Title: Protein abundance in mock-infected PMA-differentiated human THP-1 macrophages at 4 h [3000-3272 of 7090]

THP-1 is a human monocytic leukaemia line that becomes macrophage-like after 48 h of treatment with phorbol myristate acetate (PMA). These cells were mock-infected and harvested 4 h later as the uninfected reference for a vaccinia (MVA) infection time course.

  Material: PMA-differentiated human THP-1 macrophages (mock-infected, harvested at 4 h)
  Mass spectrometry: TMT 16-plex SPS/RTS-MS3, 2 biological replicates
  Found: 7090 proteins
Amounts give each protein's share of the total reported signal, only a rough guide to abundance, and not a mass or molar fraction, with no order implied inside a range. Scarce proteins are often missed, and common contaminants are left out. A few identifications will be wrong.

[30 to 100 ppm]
ATP-binding cassette sub-family B member 10, mitochondrial (ABCB10); BRISC complex subunit Abraxas 2 (ABRAXAS2); Acyl-coenzyme A thioesterase 11 (ACOT11); Beta-actin-like protein 2 (ACTBL2); Actin-like protein 6A (ACTL6A); Alpha-adducin (ADD1); ADP-ribosylhydrolase ARH1 (ADPRH); Protein argonaute-4 (AGO4); Adenylate kinase isoenzyme 1 (AK1); GDP-Man:Man(3)GlcNAc(2)-PP-Dol alpha-1,2-mannosyltransferase (ALG11); Anaphase-promoting complex subunit 2 (ANAPC2); Serine/threonine-protein phosphatase 6 regulatory ankyrin repeat subunit C (ANKRD52); ADP-ribosylation factor 4 (ARF4); Arfaptin-1 (ARFIP1); Sodium/potassium-transporting ATPase subunit alpha-3 (ATP1A3); Plasma membrane calcium-transporting ATPase 4 (ATP2B4); ATP synthase F(0) complex subunit f, mitochondrial (ATP5MF); Serine/threonine-protein kinase ATR (ATR).
B-cell receptor-associated protein 29 (BCAP29); BCL-6 corepressor (BCOR); Flavin reductase (NADPH) (BLVRB); BolA-like protein 2 (BOLA2); C2 domain-containing protein 5 (C2CD5); C5a anaphylatoxin chemotactic receptor 1 (C5AR1); Calcium/calmodulin-dependent protein kinase type II subunit delta (CAMK2D); Caspase recruitment domain-containing protein 19 (CARD19); Coiled-coil domain-containing protein 149 (CCDC149); CD2 antigen cytoplasmic tail-binding protein 2 (CD2BP2); Cyclin-dependent kinase 1 (CDK1); CUGBP Elav-like family member 2 (CELF2); Centrosomal protein of 135 kDa (CEP135); Centrosomal protein of 290 kDa (CEP290); Ceramide synthase 2 (CERS2); Cilia- and flagella-associated protein 36 (CFAP36); MICOS complex subunit MIC19 (CHCHD3); Chromodomain-helicase-DNA-binding protein 7 (CHD7).
Chromodomain-helicase-DNA-binding protein 8 (CHD8); Charged multivesicular body protein 7 (CHMP7); COMM domain-containing protein 7 (COMMD7); Coatomer subunit zeta-1 (COPZ1); Coronin-2B (CORO2B); Cleavage and polyadenylation specificity factor subunit 4 (CPSF4); Probable serine carboxypeptidase CPVL (CPVL); Carnitine O-acetyltransferase (CRAT); Chondroitin sulfate N-acetylgalactosaminyltransferase 2 (CSGALNACT2); C-terminal-binding protein 1 (CTBP1); Catenin delta-1 (CTNND1); Protein DDI1 homolog 2 (DDI2); Probable ATP-dependent RNA helicase DDX59 (DDX59); Peroxisomal 2,4-dienoyl-CoA reductase [(3E)-enoyl-CoA-producing] (DECR2); C-myc promoter-binding protein (DENND4A); 2-oxoadipate dehydrogenase complex component E1 (DHTKD1); Disco-interacting protein 2 homolog A (DIP2A); DmX-like protein 2 (DMXL2).
DnaJ homolog subfamily A member 4 (DNAJA4); Dual specificity protein phosphatase 12 (DUSP12); Deoxyuridine 5'-triphosphate nucleotidohydrolase, mitochondrial (DUT); Elongin-A (ELOA); Embigin (EMB); Endonuclease G, mitochondrial (ENDOG); Band 4.1-like protein 3 (EPB41L3); Serine/threonine-protein kinase/endoribonuclease IRE1 (ERN1); Exonuclease V (EXO5); Exosome complex component RRP40 (EXOSC3); Protein FAM193B (FAM193B); Protein FAM83H (FAM83H); L-fucose kinase (FCSK); Acidic fibroblast growth factor intracellular-binding protein (FIBP); Fidgetin-like protein 1 (FIGNL1); Mitochondrial fission 1 protein (FIS1); Protein farnesyltransferase subunit beta (FNTB); Fos-related antigen 2 (FOSL2).
Alpha-ketoglutarate-dependent dioxygenase FTO (FTO); Alpha-(1,6)-fucosyltransferase (FUT8); RNA-binding protein FXR2 (FXR2); Glutamine amidotransferase-like class 1 domain-containing protein 1 (GATD1); Glutamine--fructose-6-phosphate aminotransferase [isomerizing] 2 (GFPT2); Glucocorticoid modulatory element-binding protein 1 (GMEB1); Mannose-1-phosphate guanylyltransferase regulatory subunit alpha (GMPPA); Guanine nucleotide-binding protein G(I)/G(S)/G(O) subunit gamma-5 (GNG5); G patch domain-containing protein 4 (GPATCH4); Glutamate-rich WD repeat-containing protein 1 (GRWD1); Gasdermin-D (GSDMD); Transcription initiation factor IIB (GTF2B); Translation factor GUF1, mitochondrial (GUF1); Histidine--tRNA ligase, mitochondrial (HARS2); Histone deacetylase 1 (HDAC1); Haloacid dehalogenase-like hydrolase domain-containing protein 2 (HDHD2); Heterogeneous nuclear ribonucleoprotein L-like (HNRNPLL); BLOC-2 complex member HPS5 (HPS5).
11-beta-hydroxysteroid dehydrogenase 1 (HSD11B1); Checkpoint protein HUS1 (HUS1); Pro-interleukin-16 (IL16); Protein IMPACT (IMPACT); Inositol hexakisphosphate kinase 1 (IP6K1); Interleukin-1 receptor-associated kinase-like 2 (IRAK2); Interferon-stimulated 20 kDa exonuclease-like 2 (ISG20L2); Jupiter microtubule associated homolog 2 (JPT2); Lysine-specific demethylase 2A (KDM2A); Lysine-specific demethylase 5A (KDM5A); Histone-lysine N-methyltransferase 2B (KMT2B); Protein KTI12 homolog (KTI12); Leukocyte receptor cluster member 8 (LENG8); Leucine-rich repeat flightless-interacting protein 2 (LRRFIP2); Mucosa-associated lymphoid tissue lymphoma translocation protein 1 (MALT1); Mitochondrial antiviral-signaling protein (MAVS); Membrane-bound acylglycerophosphatidylinositol O-acyltransferase MBOAT7 (MBOAT7); MTOR-associated protein MEAK7 (MEAK7).
Enoyl-[acyl-carrier-protein] reductase, mitochondrial (MECR); Mitofusin-2 (MFN2); Calcium uptake protein 1, mitochondrial (MICU1); Mitotic deacetylase-associated SANT domain protein (MIDEAS); E3 ubiquitin-protein ligase makorin-2 (MKRN2); Mixed lineage kinase domain-like protein (MLKL); U3 small nucleolar ribonucleoprotein protein MPP10 (MPHOSPH10); Maestro heat-like repeat-containing protein family member 1 (MROH1); Large ribosomal subunit protein uL14m (MRPL14); Large ribosomal subunit protein bL28m (MRPL28); Large ribosomal subunit protein mL38 (MRPL38); Large ribosomal subunit protein mL46 (MRPL46); Small ribosomal subunit protein uS5m (MRPS5); Protein misato homolog 1 (MSTO1); Microtubule cross-linking factor 2 (MTCL2); Translation initiation factor IF-2, mitochondrial (MTIF2); Metaxin-2 (MTX2); Metaxin-3 (MTX3).
Myosin-11 (MYH11); NAD kinase 2, mitochondrial (NADK2); Alpha-N-acetylgalactosaminidase (NAGA); Neutral cholesterol ester hydrolase 1 (NCEH1); Nuclear receptor coactivator 3 (NCOA3); NADH dehydrogenase [ubiquinone] 1 alpha subcomplex assembly factor 2 (NDUFAF2); NADH dehydrogenase [ubiquinone] 1 alpha subcomplex assembly factor 4 (NDUFAF4); NADH dehydrogenase [ubiquinone] 1 beta subcomplex subunit 11, mitochondrial (NDUFB11); NADH dehydrogenase [ubiquinone] iron-sulfur protein 8, mitochondrial (NDUFS8); Nectin-2 (NECTIN2); Serine/threonine-protein kinase Nek7 (NEK7); Cysteine desulfurase (NFS1); Peptide-N(4)-(N-acetyl-beta-glucosaminyl)asparagine amidase (NGLY1); Nischarin (NISCH); Deaminated glutathione amidase (NIT1); Nitric oxide synthase-interacting protein (NOSIP); Neurogenic locus notch homolog protein 2 (NOTCH2); NSFL1 cofactor p47 (NSFL1C).
5'-nucleotidase domain-containing protein 1 (NT5DC1); 5'-nucleotidase domain-containing protein 2 (NT5DC2); Nuclear pore complex protein Nup160 (NUP160); Nucleoporin Nup37 (NUP37); Nucleoporin NUP42 (NUP42); ADP-ribose glycohydrolase OARD1 (OARD1); ORC ubiquitin ligase 1 (OBI1); Optineurin (OPTN); Origin recognition complex subunit 4 (ORC4); PAN2-PAN3 deadenylation complex catalytic subunit PAN2 (PAN2); Protein mono-ADP-ribosyltransferase PARP10 (PARP10); Alpha-parvin (PARVA); Pre-B-cell leukemia transcription factor-interacting protein 1 (PBXIP1); Peroxisomal membrane protein PEX14 (PEX14); Peroxisomal targeting signal 1 receptor (PEX5); Geranylgeranyl transferase type-1 subunit beta (PGGT1B); PHD finger protein 3 (PHF3); PHD finger protein 6 (PHF6).
Phosphatidylinositol 4,5-bisphosphate 3-kinase catalytic subunit alpha isoform (PIK3CA); Serine/threonine-protein kinase N2 (PKN2); Putative phospholipase B-like 2 (PLBD2); 1-phosphatidylinositol 4,5-bisphosphate phosphodiesterase gamma-1 (PLCG1); 5'-3' exonuclease PLD3 (PLD3); Pleckstrin homology domain-containing family F member 2 (PLEKHF2); Pleiotropic regulator 1 (PLRG1); DNA-directed RNA polymerase I subunit RPA43 (POLR1F); Proteasome maturation protein (POMP); Protein phosphatase 1B (PPM1B); Serine/threonine-protein phosphatase 2A catalytic subunit beta isoform (PPP2CB); Guanine nucleotide-exchange factor SEC12 (PREB); 5'-AMP-activated protein kinase subunit beta-1 (PRKAB1); Pre-mRNA-splicing factor 38B (PRPF38B); PH and SEC7 domain-containing protein 4 (PSD4); Proteasome assembly chaperone 2 (PSMG2); Serine/threonine-protein phosphatase 2A activator (PTPA); Pumilio homolog 2 (PUM2).
Dihydropteridine reductase (QDPR); Sulfhydryl oxidase 1 (QSOX1); Ras-related protein Rab-7L1 (RAB29); Geranylgeranyl transferase type-2 subunit beta (RABGGTB); Rab-like protein 6 (RABL6); RAF proto-oncogene serine/threonine-protein kinase (RAF1); Ras-related protein Rap-2b (RAP2B); Reticulocalbin-2 (RCN2); REST corepressor 3 (RCOR3); Serine/threonine-protein kinase RIO3 (RIOK3); Receptor-interacting serine/threonine-protein kinase 3 (RIPK3); E3 ubiquitin-protein transferase RMND5A (RMND5A); Putative RNA polymerase II subunit B1 CTD phosphatase RPAP2 (RPAP2); Large ribosomal subunit protein eL43 (RPL37A); Ribosomal protein uL3-like (RPL3L); Ubiquitin-ribosomal protein eS31 fusion protein (RPS27A); Small ribosomal subunit protein eS28 (RPS28); Ribonucleoside-diphosphate reductase large subunit (RRM1).
NAD(P)H oxidoreductase RTN4IP1, mitochondrial (RTN4IP1); Sorting and assembly machinery component 50 homolog (SAMM50); Serine--tRNA ligase, mitochondrial (SARS2); Protein strawberry notch homolog 1 (SBNO1); Splicing factor, arginine/serine-rich 19 (SCAF1); Syntenin-1 (SDCBP); 45 kDa calcium-binding protein (SDF4); Signal peptidase complex catalytic subunit SEC11A (SEC11A); Protein transport protein Sec61 subunit alpha isoform 1 (SEC61A1); Septin-6 (SEPTIN6); Splicing factor 3B subunit 5 (SF3B5); Solute carrier family 12 member 6 (SLC12A6); Neutral amino acid transporter B(0) (SLC1A5); Long-chain fatty acid transport protein 3 (SLC27A3); SRA stem-loop-interacting RNA-binding protein, mitochondrial (SLIRP); SWI/SNF-related matrix-associated actin-dependent regulator of chromatin subfamily A containing DEAD/H box 1 (SMARCAD1); Survival motor neuron protein (SMN1); SNARE-associated protein Snapin (SNAPIN).
Sorting nexin-4 (SNX4); Superoxide dismutase [Mn], mitochondrial (SOD2); Kinetochore protein Spc25 (SPC25); Spectrin beta chain, non-erythrocytic 4 (SPTBN4); Sequestosome-1 (SQSTM1); Serum response factor-binding protein 1 (SRFBP1); SLIT-ROBO Rho GTPase-activating protein 1 (SRGAP1); Serine/threonine-protein kinase 26 (STK26); STE20/SPS1-related proline-alanine-rich protein kinase (STK39); Stomatin-like protein 2, mitochondrial (STOML2); Striatin-3 (STRN3); Syntaxin-3 (STX3); SURP and G-patch domain-containing protein 1 (SUGP1); TBC1 domain family member 8 (TBC1D8); F-box-like/WD repeat-containing protein TBL1XR1 (TBL1XR1); Thromboxane-A synthase (TBXAS1); Thrombomodulin (THBD); Tight junction-associated protein 1 (TJAP1).
Transmembrane protein 87B (TMEM87B); Tumor necrosis factor alpha-induced protein 8-like protein 3 (TNFAIP8L3); Transportin-2 (TNPO2); Mitochondrial import receptor subunit TOM40 homolog (TOMM40); DNA topoisomerase 2-binding protein 1 (TOPBP1); Torsin-1A (TOR1A); Torsin-1A-interacting protein 2 (TOR1AIP2); Tumor protein D52 (TPD52); Thiopurine S-methyltransferase (TPMT); TNF receptor-associated factor 2 (TRAF2); Trafficking protein particle complex subunit 2-like protein (TRAPPC2L); Transient receptor potential cation channel subfamily M member 2 (TRPM2); Tuberin (TSC2); TSC22 domain family protein 4 (TSC22D4); Testis-specific Y-encoded-like protein 5 (TSPYL5); TELO2-interacting protein 2 (TTI2); Thioredoxin reductase 2, mitochondrial (TXNRD2); Ubiquitin-conjugating enzyme E2 G1 (UBE2G1).
NEDD8-conjugating enzyme Ubc12 (UBE2M); Ubiquitin-conjugating enzyme E2 Q1 (UBE2Q1); Ubiquitin-like domain-containing CTD phosphatase 1 (UBLCP1); E3 ubiquitin-protein ligase UBR3 (UBR3); Cytochrome b-c1 complex subunit 7 (UQCRB); Nucleolar pre-ribosomal-associated protein 1 (URB1); Spermatogenesis-defective protein 39 homolog (VIPAS39); Vacuolar protein sorting-associated protein 33A (VPS33A); Vacuolar protein sorting-associated protein 4A (VPS4A); WW domain-containing adapter protein with coiled-coil (WAC); WASH complex subunit 3 (WASHC3); WD repeat-containing protein 55 (WDR55); Protein WWC2 (WWC2); Y-box-binding protein 3 (YBX3); YEATS domain-containing protein 4 (YEATS4); Zinc finger MIZ domain-containing protein 1 (ZMIZ1); Zinc finger MYM-type protein 2 (ZMYM2); MYND-type zinc finger-containing chromatin reader ZMYND8 (ZMYND8).
Zinc finger protein 516 (ZNF516); Zinc finger protein 706 (ZNF706); Protein zyg-11 homolog B (ZYG11B).